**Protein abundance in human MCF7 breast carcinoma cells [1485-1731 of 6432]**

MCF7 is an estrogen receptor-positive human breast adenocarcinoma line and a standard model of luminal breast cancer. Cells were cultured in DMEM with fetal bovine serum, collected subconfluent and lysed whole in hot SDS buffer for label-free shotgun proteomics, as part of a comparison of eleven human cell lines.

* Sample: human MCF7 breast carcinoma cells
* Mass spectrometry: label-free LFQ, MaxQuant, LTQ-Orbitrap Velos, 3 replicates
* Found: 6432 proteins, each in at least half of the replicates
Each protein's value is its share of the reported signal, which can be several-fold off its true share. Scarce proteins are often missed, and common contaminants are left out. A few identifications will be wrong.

| rank | gene | amount (%) | found in |
| --- | --- | --- | --- |
| 1485 | MAT2A | 0.015 | 3/3 |
| 1486 | PFDN2 | 0.015 | 3/3 |
| 1487 | WASHC4 | 0.015 | 3/3 |
| 1488 | DCAF13 | 0.015 | 3/3 |
| 1489 | SRP14 | 0.015 | 3/3 |
| 1490 | ROCK2 | 0.015 | 3/3 |
| 1491 | SPTSSB | 0.015 | 2/3 |
| 1492 | DDX27 | 0.015 | 3/3 |
| 1493 | WASHC5 | 0.015 | 3/3 |
| 1494 | PGRMC2 | 0.015 | 3/3 |
| 1495 | STAT1 | 0.015 | 3/3 |
| 1496 | ADISSP | 0.015 | 3/3 |
| 1497 | CTPS2 | 0.015 | 3/3 |
| 1498 | ACTBL2 | 0.015 | 2/3 |
| 1499 | B2M | 0.015 | 3/3 |
| 1500 | ISOC2 | 0.015 | 3/3 |
| 1501 | THOC1 | 0.015 | 3/3 |
| 1502 | NPEPL1 | 0.015 | 3/3 |
| 1503 | DHX37 | 0.015 | 3/3 |
| 1504 | ITPA | 0.015 | 3/3 |
| 1505 | MBD3 | 0.015 | 3/3 |
| 1506 | PDXK | 0.015 | 3/3 |
| 1507 | ATP5PD | 0.015 | 3/3 |
| 1508 | MAT2B | 0.015 | 3/3 |
| 1509 | CEP135 | 0.015 | 3/3 |
| 1510 | HTATSF1 | 0.015 | 3/3 |
| 1511 | ARPC5L | 0.015 | 3/3 |
| 1512 | MRPL39 | 0.015 | 3/3 |
| 1513 | FABP5 | 0.015 | 3/3 |
| 1514 | CCNH | 0.015 | 3/3 |
| 1515 | PRPSAP2 | 0.015 | 3/3 |
| 1516 | WDR26 | 0.015 | 3/3 |
| 1517 | GTF2F2 | 0.015 | 3/3 |
| 1518 | BAIAP2 | 0.015 | 3/3 |
| 1519 | UTS2 | 0.015 | 2/3 |
| 1520 | SMARCC2 | 0.015 | 3/3 |
| 1521 | NOL6 | 0.015 | 3/3 |
| 1522 | MCMBP | 0.015 | 3/3 |
| 1523 | PHPT1 | 0.015 | 3/3 |
| 1524 | NDUFS8 | 0.015 | 3/3 |
| 1525 | PDAP1 | 0.015 | 3/3 |
| 1526 | TPP1 | 0.015 | 3/3 |
| 1527 | ITPK1 | 0.015 | 3/3 |
| 1528 | DNM1L | 0.015 | 3/3 |
| 1529 | POLR2H | 0.015 | 3/3 |
| 1530 | PON2 | 0.015 | 3/3 |
| 1531 | PPP1R7 | 0.015 | 3/3 |
| 1532 | WDR5 | 0.015 | 3/3 |
| 1533 | GRHL2 | 0.015 | 3/3 |
| 1534 | SRSF5 | 0.015 | 3/3 |
| 1535 | CNBP | 0.015 | 3/3 |
| 1536 | RPL29 | 0.015 | 3/3 |
| 1537 | UBXN1 | 0.015 | 3/3 |
| 1538 | CTBP2 | 0.015 | 3/3 |
| 1539 | BCAT2 | 0.015 | 3/3 |
| 1540 | TJP2 | 0.015 | 3/3 |
| 1541 | PSAP | 0.015 | 3/3 |
| 1542 | THOP1 | 0.015 | 3/3 |
| 1543 | PYCR2 | 0.015 | 3/3 |
| 1544 | DRG2 | 0.015 | 3/3 |
| 1545 | LUC7L2/FMC1 | 0.015 | 3/3 |
| 1546 | SNRPD1 | 0.015 | 3/3 |
| 1547 | RABGGTA | 0.015 | 3/3 |
| 1548 | PPIF | 0.015 | 3/3 |
| 1549 | NDUFAB1 | 0.015 | 3/3 |
| 1550 | ASH2L | 0.015 | 3/3 |
| 1551 | EML2 | 0.015 | 3/3 |
| 1552 | ATP6V1E1 | 0.015 | 3/3 |
| 1553 | CPSF2 | 0.015 | 3/3 |
| 1554 | UBE2D3/UBE2D2 | 0.015 | 3/3 |
| 1555 | SETD7 | 0.015 | 3/3 |
| 1556 | ALDH1B1 | 0.015 | 3/3 |
| 1557 | TOMM22 | 0.015 | 3/3 |
| 1558 | SGPL1 | 0.015 | 3/3 |
| 1559 | WBP11 | 0.014 | 3/3 |
| 1560 | VDAC3 | 0.014 | 3/3 |
| 1561 | UNC13D | 0.014 | 3/3 |
| 1562 | PCYOX1L | 0.014 | 3/3 |
| 1563 | CAPG | 0.014 | 3/3 |
| 1564 | MAD2L1 | 0.014 | 3/3 |
| 1565 | FLAD1 | 0.014 | 3/3 |
| 1566 | RHOT1 | 0.014 | 3/3 |
| 1567 | XAB2 | 0.014 | 3/3 |
| 1568 | ARF5 | 0.014 | 3/3 |
| 1569 | TRMT5 | 0.014 | 3/3 |
| 1570 | AP2M1 | 0.014 | 3/3 |
| 1571 | FASTKD2 | 0.014 | 3/3 |
| 1572 | RPS21 | 0.014 | 3/3 |
| 1573 | PGM3 | 0.014 | 3/3 |
| 1574 | SNRPF | 0.014 | 3/3 |
| 1575 | PACSIN2 | 0.014 | 3/3 |
| 1576 | NAB2 | 0.014 | 3/3 |
| 1577 | NASP | 0.014 | 3/3 |
| 1578 | BYSL | 0.014 | 3/3 |
| 1579 | SUN1 | 0.014 | 3/3 |
| 1580 | HSD17B12 | 0.014 | 3/3 |
| 1581 | RP11-101E13.2-007 | 0.014 | 3/3 |
| 1582 | SUGT1 | 0.014 | 3/3 |
| 1583 | RPRD1B | 0.014 | 3/3 |
| 1584 | QPRT | 0.014 | 3/3 |
| 1585 | CISD2 | 0.014 | 3/3 |
| 1586 | WDR75 | 0.014 | 3/3 |
| 1587 | NCLN | 0.014 | 3/3 |
| 1588 | ILKAP | 0.014 | 3/3 |
| 1589 | RPS15 | 0.014 | 3/3 |
| 1590 | NBAS | 0.014 | 3/3 |
| 1591 | AP2A1 | 0.014 | 3/3 |
| 1592 | MRPL49 | 0.014 | 3/3 |
| 1593 | SON | 0.014 | 3/3 |
| 1594 | TUBB6 | 0.014 | 3/3 |
| 1595 | DHX36 | 0.014 | 3/3 |
| 1596 | EDF1 | 0.014 | 3/3 |
| 1597 | RPP30 | 0.014 | 3/3 |
| 1598 | PIN1 | 0.014 | 3/3 |
| 1599 | PRRC2C | 0.014 | 3/3 |
| 1600 | DUSP12 | 0.014 | 3/3 |
| 1601 | FERMT2 | 0.014 | 3/3 |
| 1602 | MRPL15 | 0.014 | 3/3 |
| 1603 | CRIP2 | 0.014 | 3/3 |
| 1604 | QNG1 | 0.014 | 3/3 |
| 1605 | CASK | 0.014 | 3/3 |
| 1606 | RPP40 | 0.014 | 3/3 |
| 1607 | NOC2L | 0.014 | 3/3 |
| 1608 | LSM14B | 0.014 | 3/3 |
| 1609 | EXOC7 | 0.014 | 3/3 |
| 1610 | DCAF7 | 0.014 | 3/3 |
| 1611 | REEP4 | 0.014 | 3/3 |
| 1612 | RAVER1 | 0.014 | 3/3 |
| 1613 | SLC25A22 | 0.014 | 3/3 |
| 1614 | TMEM214 | 0.014 | 3/3 |
| 1615 | PLXNB2 | 0.014 | 3/3 |
| 1616 | VPS4A | 0.014 | 3/3 |
| 1617 | THNSL1 | 0.014 | 3/3 |
| 1618 | Q5DNC6 | 0.014 | 3/3 |
| 1619 | MTA1 | 0.014 | 3/3 |
| 1620 | AGK | 0.014 | 3/3 |
| 1621 | H2AX | 0.014 | 3/3 |
| 1622 | COG2 | 0.014 | 3/3 |
| 1623 | NUP188 | 0.014 | 3/3 |
| 1624 | KIF11 | 0.014 | 3/3 |
| 1625 | STAU1 | 0.014 | 3/3 |
| 1626 | PARN | 0.014 | 3/3 |
| 1627 | DYNC1LI2 | 0.014 | 3/3 |
| 1628 | EIF3H | 0.014 | 3/3 |
| 1629 | NOP14 | 0.013 | 3/3 |
| 1630 | EMD | 0.013 | 3/3 |
| 1631 | RMND1 | 0.013 | 3/3 |
| 1632 | GIGYF2 | 0.013 | 3/3 |
| 1633 | PCID2 | 0.013 | 3/3 |
| 1634 | SPR | 0.013 | 3/3 |
| 1635 | NDUFB6 | 0.013 | 3/3 |
| 1636 | SPG21 | 0.013 | 3/3 |
| 1637 | GMPPA | 0.013 | 3/3 |
| 1638 | BTF3L4 | 0.013 | 3/3 |
| 1639 | ATXN10 | 0.013 | 3/3 |
| 1640 | HAT1 | 0.013 | 3/3 |
| 1641 | TYMS | 0.013 | 3/3 |
| 1642 | ASF1B | 0.013 | 3/3 |
| 1643 | SRSF7 | 0.013 | 3/3 |
| 1644 | ATG4B | 0.013 | 3/3 |
| 1645 | VAPA | 0.013 | 3/3 |
| 1646 | DNAJB6 | 0.013 | 3/3 |
| 1647 | TJP1 | 0.013 | 3/3 |
| 1648 | RPA1 | 0.013 | 3/3 |
| 1649 | MORF4L2 | 0.013 | 3/3 |
| 1650 | ALAD | 0.013 | 3/3 |
| 1651 | DLG1 | 0.013 | 3/3 |
| 1652 | POLR2B | 0.013 | 3/3 |
| 1653 | MANF | 0.013 | 3/3 |
| 1654 | NUP85 | 0.013 | 3/3 |
| 1655 | DHODH | 0.013 | 3/3 |
| 1656 | OXSR1 | 0.013 | 3/3 |
| 1657 | RPS15A | 0.013 | 3/3 |
| 1658 | LARP4 | 0.013 | 3/3 |
| 1659 | DARS2 | 0.013 | 3/3 |
| 1660 | RPRD1A | 0.013 | 3/3 |
| 1661 | LIG3 | 0.013 | 3/3 |
| 1662 | COPE | 0.013 | 3/3 |
| 1663 | PURB | 0.013 | 3/3 |
| 1664 | COG5 | 0.013 | 3/3 |
| 1665 | RRS1 | 0.013 | 3/3 |
| 1666 | AKAP8 | 0.013 | 3/3 |
| 1667 | PLD6 | 0.013 | 2/3 |
| 1668 | ECI1 | 0.013 | 3/3 |
| 1669 | MICOS13 | 0.013 | 3/3 |
| 1670 | GALNT3 | 0.013 | 3/3 |
| 1671 | PSMB6 | 0.013 | 3/3 |
| 1672 | ME2 | 0.013 | 3/3 |
| 1673 | CCPG1 | 0.013 | 3/3 |
| 1674 | NDUFA11 | 0.013 | 3/3 |
| 1675 | LRATD2 | 0.013 | 3/3 |
| 1676 | FKBP15 | 0.013 | 3/3 |
| 1677 | TSPO | 0.013 | 3/3 |
| 1678 | H1-10 | 0.013 | 3/3 |
| 1679 | EXOSC9 | 0.013 | 3/3 |
| 1680 | DNPH1 | 0.013 | 3/3 |
| 1681 | ACTL6A | 0.013 | 3/3 |
| 1682 | MMS19 | 0.013 | 3/3 |
| 1683 | FKBP2 | 0.013 | 3/3 |
| 1684 | CAPZA2 | 0.013 | 3/3 |
| 1685 | MSMO1 | 0.013 | 3/3 |
| 1686 | CCS | 0.013 | 3/3 |
| 1687 | SYMPK | 0.013 | 3/3 |
| 1688 | UTP11 | 0.013 | 3/3 |
| 1689 | ARHGEF1 | 0.013 | 3/3 |
| 1690 | CGAS | 0.013 | 3/3 |
| 1691 | PTPN11 | 0.013 | 3/3 |
| 1692 | SMG8 | 0.013 | 3/3 |
| 1693 | EML4 | 0.013 | 3/3 |
| 1694 | AMPD2 | 0.013 | 3/3 |
| 1695 | NAA25 | 0.013 | 3/3 |
| 1696 | DTD1 | 0.013 | 3/3 |
| 1697 | IK | 0.013 | 3/3 |
| 1698 | CLDN3 | 0.013 | 3/3 |
| 1699 | DHX16 | 0.013 | 3/3 |
| 1700 | GIT1 | 0.013 | 3/3 |
| 1701 | PPCS | 0.013 | 3/3 |
| 1702 | ZC3H7A | 0.013 | 3/3 |
| 1703 | MRPL45 | 0.013 | 3/3 |
| 1704 | EPB41L5 | 0.013 | 3/3 |
| 1705 | RBM27 | 0.013 | 3/3 |
| 1706 | LRRC47 | 0.013 | 3/3 |
| 1707 | TBCE | 0.013 | 3/3 |
| 1708 | SNW1 | 0.013 | 3/3 |
| 1709 | CNPY2 | 0.013 | 3/3 |
| 1710 | STXBP2 | 0.013 | 3/3 |
| 1711 | SULT1A1 | 0.013 | 3/3 |
| 1712 | SEC61G | 0.013 | 3/3 |
| 1713 | SEPTIN8 | 0.013 | 3/3 |
| 1714 | P4HA1 | 0.013 | 3/3 |
| 1715 | COTL1 | 0.013 | 3/3 |
| 1716 | TPM1 | 0.013 | 3/3 |
| 1717 | RPL37A | 0.013 | 3/3 |
| 1718 | RPS24 | 0.013 | 3/3 |
| 1719 | FANCI | 0.013 | 3/3 |
| 1720 | ZNF638 | 0.013 | 3/3 |
| 1721 | HMBS | 0.013 | 3/3 |
| 1722 | GMDS | 0.013 | 3/3 |
| 1723 | BCAP29 | 0.013 | 3/3 |
| 1724 | ABCA2 | 0.013 | 3/3 |
| 1725 | PRORP | 0.013 | 3/3 |
| 1726 | RNF20 | 0.013 | 3/3 |
| 1727 | NDUFB9 | 0.013 | 3/3 |
| 1728 | GRIPAP1 | 0.013 | 3/3 |
| 1729 | CRYZ | 0.013 | 3/3 |
| 1730 | PDLIM5 | 0.013 | 3/3 |
| 1731 | MMUT | 0.012 | 3/3 |